**Endoplasmic reticulum-Golgi intermediate compartment protein 3 (Dmel\CG7011), Drosophila melanogaster**

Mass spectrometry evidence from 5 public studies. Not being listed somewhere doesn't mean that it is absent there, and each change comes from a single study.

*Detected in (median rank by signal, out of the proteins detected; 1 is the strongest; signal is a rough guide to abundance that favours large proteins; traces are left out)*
male accessory gland  no. 740 of 1500 (1 study)
prepupa  no. 2300 of 6900 (1 study)
larva  no. 2800 of 5100 (2 studies, 2700 to 2900)
S2R+ cells  no. 3000 of 4300 (1 study)

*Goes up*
POLγ exonuclease-deficient mtDNA mutator vs tamas wild-type control — fat body of third instar Drosophila melanogaster larvae — 2.6x (n=4)

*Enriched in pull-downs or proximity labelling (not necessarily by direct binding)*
Golgi Mgat2-TurboID vs cytosolic V5-TurboID labeling — NeutrAvidin pull-downs of biotinylated proteins from fat body of Drosophila melanogaster larvae 6 h after wing imaginal disc ablation — 180x (n=3)
ER BirA*G3-ER vs cytosolic V5-TurboID labeling — NeutrAvidin pull-downs of biotinylated proteins from fat body of Drosophila melanogaster larvae 6 h after wing imaginal disc ablation — 6x (n=3)
Golgi Mgat2-TurboID vs lacZ without TurboID — NeutrAvidin pull-downs of biotinylated proteins from fat body of Drosophila melanogaster larvae 6 h after wing imaginal disc ablation — 160x (n=3)
Golgi Mgat2-TurboID vs cytosolic V5-TurboID labeling — NeutrAvidin pull-downs of biotinylated proteins from fat body of Drosophila melanogaster larvae 0 h after wing imaginal disc ablation — 260x (n=3); this study has 4 more such comparisons